Title: Chlorocebus sabaeus 2,4-dienoyl-CoA reductase 2 (DECR2) [A0A0D9RK25]

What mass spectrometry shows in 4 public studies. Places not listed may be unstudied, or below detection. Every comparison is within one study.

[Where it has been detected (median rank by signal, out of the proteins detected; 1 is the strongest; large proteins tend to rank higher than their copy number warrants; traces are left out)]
• Vero E6 cells (Chlorocebus sabaeus with Severe acute respiratory syndrome coronavirus 2) | no. 1800 of 5300 (2 studies, 1200 to 2500)
• Vero E6 cells | no. 2500 of 5100 (2 studies, 2400 to 2600)
• COS-7 cells | no. 5300 of 7900 (1 study)